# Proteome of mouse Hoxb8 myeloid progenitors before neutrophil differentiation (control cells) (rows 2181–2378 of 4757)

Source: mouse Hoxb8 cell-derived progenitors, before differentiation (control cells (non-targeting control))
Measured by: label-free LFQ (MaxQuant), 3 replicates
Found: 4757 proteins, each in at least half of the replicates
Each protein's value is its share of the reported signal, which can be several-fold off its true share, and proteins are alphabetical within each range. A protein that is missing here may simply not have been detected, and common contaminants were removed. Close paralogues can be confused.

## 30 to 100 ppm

| symbol | protein id | protein name |
| --- | --- | --- |
| Aaas | P58742 | Aladin |
| Abcc4 | E9Q236 | ATP-binding cassette sub-family C member 4 |
| Acsl3 | Q9CZW4 | Fatty acid CoA ligase Acsl3 |
| Acsl5 | Q8JZR0 | Long-chain-fatty-acid--CoA ligase 5 |
| Aldh4a1 | Q8CHT0 | Delta-1-pyrroline-5-carboxylate dehydrogenase, mitochondrial |
| Anapc4 | Q91W96 | Anaphase-promoting complex subunit 4 |
| Ankle2 | Q6P1H6 | Ankyrin repeat and LEM domain-containing protein 2 |
| Ap1s1 | P61967 | AP-1 complex subunit sigma-1A |
| Ap2a1 | P17426 | AP-2 complex subunit alpha-1 |
| Appl1 | Q8K3H0 | DCC-interacting protein 13-alpha |
| Arfgap1 | Q9EPJ9 | ADP-ribosylation factor GTPase-activating protein 1 |
| Arl1 | P61211 | ADP-ribosylation factor-like protein 1 |
| Ash2l | Q91X20 | Set1/Ash2 histone methyltransferase complex subunit ASH2 |
| Atp6v1c1 | Q9Z1G3 | V-type proton ATPase subunit C 1 |
| Bag1 | Q60739 | BAG family molecular chaperone regulator 1 |
| Bicd2 | Q921C5 | Protein bicaudal D homolog 2 |
| Bpnt1 | Q9Z0S1 | 3'(2'),5'-bisphosphate nucleotidase 1 |
| Camk1d | Q8BW96 | Calcium/calmodulin-dependent protein kinase type 1D |
| Capn1 | O35350 | Calpain-1 catalytic subunit |
| Cdk9 | Q99J95 | Cyclin-dependent kinase 9 |
| Celf1 | P28659 | CUGBP Elav-like family member 1 |
| Cetn2 | Q9R1K9 | Centrin-2 |
| Chmp1b1/Chmp1b2 | Q99LU0 | Charged multivesicular body protein 1B1 |
| Chtop | Q9CY57 | Chromatin target of PRMT1 protein |
| Clptm1 | Q8VBZ3 | Putative lipid scramblase CLPTM1 |
| Commd9 | Q8K2Q0 | COMM domain-containing protein 9 |
| Cops7a | Q9CZ04 | COP9 signalosome complex subunit 7a |
| Cox15 | Q8BJ03 | Heme A synthase COX15 |
| Cpsf4 | Q8BQZ5 | Cleavage and polyadenylation specificity factor subunit 4 |
| Ctcf | Q61164 | Transcriptional repressor CTCF |
| Ctsb | P10605 | Cathepsin B |
| Cux1 | P53564 | Homeobox protein cut-like 1 |
| Cwc15 | Q9JHS9 | Spliceosome-associated protein CWC15 homolog |
| Cybc1 | Q3TYS2 | Cytochrome b-245 chaperone 1 |
| Dcaf7 | P61963 | DDB1- and CUL4-associated factor 7 |
| Dck | P43346 | Deoxycytidine kinase |
| Dcp1a | Q91YD3 | mRNA-decapping enzyme 1A |
| Ddx20 | Q9JJY4 | Probable ATP-dependent RNA helicase DDX20 |
| Def6 | Q8C2K1 | Differentially expressed in FDCP 6 |
| Dgkz | Q80UP3 | Diacylglycerol kinase zeta |
| Dhrs4 | Q99LB2 | Dehydrogenase/reductase SDR family member 4 |
| Dnase2 | P56542 | Deoxyribonuclease-2-alpha |
| Dnmt3a | O88508 | DNA (cytosine-5)-methyltransferase 3A |
| Dock11 | A2AF47 | Dedicator of cytokinesis protein 11 |
| Dohh | Q99LN9 | Deoxyhypusine hydroxylase |
| Dok3 | Q9QZK7 | Docking protein 3 |
| Edc3 | Q8K2D3 | Enhancer of mRNA-decapping protein 3 |
| Eif2ak2 | Q03963 | Interferon-induced, double-stranded RNA-activated protein kinase |
| Elac2 | Q80Y81 | Zinc phosphodiesterase ELAC protein 2 |
| Eps15l1 | Q60902 | Epidermal growth factor receptor substrate 15-like 1 |
| Exosc7 | Q9D0M0 | Exosome complex exonuclease RRP42 |
| Exosc8 | Q9D753 | Exosome complex component RRP43 |
| Faf1 | P54731 | FAS-associated factor 1 |
| Fam76b | Q80XP8 | Protein FAM76B |
| Fis1 | Q9CQ92 | Mitochondrial fission 1 protein |
| Fkbp15 | Q6P9Q6 | FK506-binding protein 15 |
| Gabpa | Q00422 | GA-binding protein alpha chain |
| Gadd45gip1 | Q9CR59 | Large ribosomal subunit protein mL64 |
| Gemin5 | Q8BX17 | Gem-associated protein 5 |
| Git2 | E9PVA6 | GIT ArfGAP 2 |
| Glyr1 | Q922P9 | Cytokine-like nuclear factor N-PAC |
| Gmppb | Q8BTZ7 | Mannose-1-phosphate guanylyltransferase catalytic subunit beta |
| Gnl2 | Q99LH1 | Nucleolar GTP-binding protein 2 |
| Got1 | P05201 | Aspartate aminotransferase, cytoplasmic |
| Gtf3c4 | Q8BMQ2 | General transcription factor 3C polypeptide 4 |
| Hbs1l | Q69ZS7 | HBS1-like protein |
| Hexa | P29416 | Beta-hexosaminidase subunit alpha |
| Hint2 | Q9D0S9 | Adenosine 5'-monophosphoramidase HINT2 |
| Hmgn5 | Q9JL35 | High mobility group nucleosome-binding domain-containing protein 5 |
| Hspa4l | P48722 | Heat shock 70 kDa protein 4L |
| Hspbp1 | Q99P31 | Hsp70-binding protein 1 |
| Hypk | Q9CR41 | Huntingtin-interacting protein K |
| Igbp1 | Q61249 | Immunoglobulin-binding protein 1 |
| Ints7 | Q7TQK1 | Integrator complex subunit 7 |
| Itpr3 | P70227 | Inositol 1,4,5-trisphosphate-gated calcium channel ITPR3 |
| Kif2a | P28740 | Kinesin-like protein KIF2A |
| Kifc5b | E9PUA5 | Kinesin-like protein |
| Lage3 | Q9CR70 | EKC/KEOPS complex subunit Lage3 |
| Larp4b | Q6A0A2 | La-related protein 4B |
| Lrch3 | Q8BVU0 | DISP complex protein LRCH3 |
| Lsm14a | Q8K2F8 | Protein LSM14 homolog A |
| Lsm14b | Q8CGC4 | Protein LSM14 homolog B |
| Lzic | Q8K3C3 | Protein LZIC |
| Manba | Q8K2I4 | Beta-mannosidase |
| Map2k7 | Q8CE90 | Dual specificity mitogen-activated protein kinase kinase 7 |
| Mapkapk3 | Q3UMW7 | MAP kinase-activated protein kinase 3 |
| Marf1 | Q8BJ34 | Meiosis regulator and mRNA stability factor 1 |
| Maz | P56671 | Myc-associated zinc finger protein |
| Mbd3 | Q9Z2D8 | Methyl-CpG-binding domain protein 3 |
| Mecr | Q9DCS3 | Enoyl-[acyl-carrier-protein] reductase, mitochondrial |
| Mettl1 | Q9Z120 | tRNA (guanine-N(7)-)-methyltransferase |
| Mia3 | Q8BI84 | Transport and Golgi organization protein 1 homolog |
| Morf4l2 | Q9R0Q4 | Mortality factor 4-like protein 2 |
| Mpc2 | Q9D023 | Mitochondrial pyruvate carrier 2 |
| Mrpl23 | O35972 | Large ribosomal subunit protein uL23m |
| Mrpl28 | Q9D1B9 | Large ribosomal subunit protein bL28m |
| Mrpl50 | Q8VDT9 | Large ribosomal subunit protein mL50 |
| Mrpl58 | Q8R035 | Large ribosomal subunit protein mL62 |
| Mrpl9 | Q99N94 | Large ribosomal subunit protein bL9m |
| Mrps34 | Q9JIK9 | Small ribosomal subunit protein mS34 |
| Ms4a3 | Q920C4 | Membrane-spanning 4-domains subfamily A member 3 |
| Mvd | Q99JF5 | Diphosphomevalonate decarboxylase |
| Ndufa12 | Q7TMF3 | NADH dehydrogenase [ubiquinone] 1 alpha subcomplex subunit 12 |
| Nfs1 | Q9Z1J3 | Cysteine desulfurase |
| Nif3l1 | Q9EQ80 | NIF3-like protein 1 |
| Nln | Q91YP2 | Neurolysin, mitochondrial |
| Noc3l | Q8VI84 | Nucleolar complex protein 3 homolog |
| Nol10 | Q5RJG1 | Nucleolar protein 10 |
| Nol9 | Q3TZX8 | Polynucleotide 5'-hydroxyl-kinase NOL9 |
| Nop16 | Q9CPT5 | Nucleolar protein 16 |
| Nop53 | Q8BK35 | Ribosome biogenesis protein NOP53 |
| Nosip | Q9D6T0 | Nitric oxide synthase-interacting protein |
| Nt5c3b | Q3UFY7 | 7-methylguanosine phosphate-specific 5'-nucleotidase |
| Nup188 | Q6ZQH8 | Nucleoporin NUP188 |
| Oga | Q9EQQ9 | Protein O-GlcNAcase |
| Pam16 | Q9CQV1 | Mitochondrial import inner membrane translocase subunit TIM16 |
| Paox | Q8C0L6 | Peroxisomal N(1)-acetyl-spermine/spermidine oxidase |
| Papss1 | Q60967 | Bifunctional 3'-phosphoadenosine 5'-phosphosulfate synthase 1 |
| Pde6d | O55057 | Retinal rod rhodopsin-sensitive cGMP 3',5'-cyclic phosphodiesterase subunit delta |
| Pdk3 | Q922H2 | [Pyruvate dehydrogenase (acetyl-transferring)] kinase isozyme 3, mitochondrial |
| Pex14 | Q9R0A0 | Peroxisomal membrane protein PEX14 |
| Pigt | Q8BXQ2 | GPI-anchor transamidase component PIGT |
| Pla2g15 | Q8VEB4 | Lysosomal phospholipase A and acyltransferase |
| Plcb2 | A3KGF7 | 1-phosphatidylinositol 4,5-bisphosphate phosphodiesterase beta-2 |
| Poglut2 | Q9JHP7 | Protein O-glucosyltransferase 2 |
| Pold2 | O35654 | DNA polymerase delta subunit 2 |
| Polr1b | P70700 | DNA-directed RNA polymerase I subunit RPA2 |
| Ppif | Q99KR7 | Peptidyl-prolyl cis-trans isomerase F, mitochondrial |
| Ppp1r10 | Q80W00 | Serine/threonine-protein phosphatase 1 regulatory subunit 10 |
| Ppp4c | P97470 | Serine/threonine-protein phosphatase 4 catalytic subunit |
| Prc1 | Q99K43 | Protein regulator of cytokinesis 1 |
| Prpf18 | Q8BM39 | Pre-mRNA-splicing factor 18 |
| Prpf38b | Q80SY5 | Pre-mRNA-splicing factor 38B |
| Prpsap2 | Q8R574 | Phosphoribosyl pyrophosphate synthase-associated protein 2 |
| Prrc1 | Q3UPH1 | Protein PRRC1 |
| Psme3ip1 | Q91WE2 | PSME3-interacting protein |
| Psmf1 | Q8BHL8 | Proteasome inhibitor PI31 subunit |
| Psmg1 | Q9JK23 | Proteasome assembly chaperone 1 |
| Pstpip1 | P97814 | Proline-serine-threonine phosphatase-interacting protein 1 |
| Ptrhd1 | D3Z4S3 | Putative peptidyl-tRNA hydrolase PTRHD1 |
| Pum1 | Q80U78 | Pumilio homolog 1 |
| Pura | P42669 | Transcriptional activator protein Pur-alpha |
| Rab8b | P61028 | Ras-related protein Rab-8B |
| Rbm10 | Q99KG3 | RNA-binding protein 10 |
| Rbm6 | S4R1W5 | RNA binding motif protein 6 |
| Rnaseh2c | Q9CQ18 | Ribonuclease H2 subunit C |
| Rp2 | Q9EPK2 | Protein XRP2 |
| Rpap3 | Q9D706 | RNA polymerase II-associated protein 3 |
| Rrp15 | Q9CYX7 | RRP15-like protein |
| Sart3 | Q9JLI8 | Spliceosome associated factor 3, U4/U6 recycling protein |
| Sdad1 | Q80UZ2 | Protein SDA1 homolog |
| Sdf4 | Q61112 | 45 kDa calcium-binding protein |
| Sdhaf2 | Q8C6I2 | Succinate dehydrogenase assembly factor 2, mitochondrial |
| Sec23ip | Q6NZC7 | SEC23-interacting protein |
| Sec62 | Q8BU14 | Translocation protein SEC62 |
| Sipa1l1 | Q8C0T5 | Signal-induced proliferation-associated 1-like protein 1 |
| Smc6 | Q924W5 | Structural maintenance of chromosomes protein 6 |
| Sort1 | Q6PHU5 | Sortilin |
| Spc24 | Q9D083 | Kinetochore protein Spc24 |
| Sptlc2 | P97363 | Serine palmitoyltransferase 2 |
| Srsf4 | Q8VE97 | Serine/arginine-rich splicing factor 4 |
| Stat1 | P42225 | Signal transducer and activator of transcription 1 |
| Stk38 | Q91VJ4 | Serine/threonine-protein kinase 38 |
| Strn | O55106 | Striatin |
| Strn3 | Q9ERG2 | Striatin-3 |
| Suz12 | Q80U70 | Polycomb protein Suz12 |
| Taok3 | Q8BYC6 | Serine/threonine-protein kinase TAO3 |
| Tap1 | P21958 | Antigen peptide transporter 1 |
| Tbc1d5 | Q80XQ2 | TBC1 domain family member 5 |
| Tbc1d9b | Q5SVR0 | TBC1 domain family member 9B |
| Tbk1 | Q9WUN2 | Serine/threonine-protein kinase TBK1 |
| Telo2 | Q9DC40 | Telomere length regulation protein TEL2 homolog |
| Tfip11 | Q9ERA6 | Tuftelin-interacting protein 11 |
| Thoc1 | Q8R3N6 | THO complex subunit 1 |
| Tmx2 | Q9D710 | Thioredoxin-related transmembrane protein 2 |
| Tnfaip8l2 | Q9D8Y7 | Tumor necrosis factor alpha-induced protein 8-like protein 2 |
| Tollip | Q9QZ06 | Toll-interacting protein |
| Trmt5 | Q9D0C4 | tRNA (guanine(37)-N(1))-methyltransferase |
| Trrap | Q80YV3 | Transformation/transcription domain-associated protein |
| Tsg101 | Q61187 | Tumor susceptibility gene 101 protein |
| Ttc27 | Q8CD92 | Tetratricopeptide repeat protein 27 |
| Ttc9c | Q810A3 | Tetratricopeptide repeat protein 9C |
| Tuba8 | Q9JJZ2 | Tubulin alpha-8 chain |
| Ubash3a | Q3V3E1 | Ubiquitin-associated and SH3 domain-containing protein A |
| Ube2e1 | P52482 | Ubiquitin-conjugating enzyme E2 E1 |
| Ubl5 | Q9EPV8 | Ubiquitin-like protein 5 |
| Ubr7 | Q8BU04 | Putative E3 ubiquitin-protein ligase UBR7 |
| Ubxn4 | Q8VCH8 | UBX domain-containing protein 4 |
| Urm1 | Q9D2P4 | Ubiquitin-related modifier 1 |
| Urod | P70697 | Uroporphyrinogen decarboxylase |
| Usp4 | P35123 | Ubiquitin carboxyl-terminal hydrolase 4 |
| Vma22 | Q8VE99 | Vacuolar ATPase assembly protein VMA22 |
| Vti1b | O88384 | Vesicle transport through interaction with t-SNAREs homolog 1B |
| Wdfy2 | Q8BUB4 | WD repeat and FYVE domain-containing protein 2 |
| Wdr46 | Q9Z0H1 | WD repeat-containing protein 46 |
| Wipf1 | Q8K1I7 | WAS/WASL-interacting protein family member 1 |
| Ythdf3 | Q8BYK6 | YTH domain-containing family protein 3 |
| Zfr | O88532 | Zinc finger RNA-binding protein |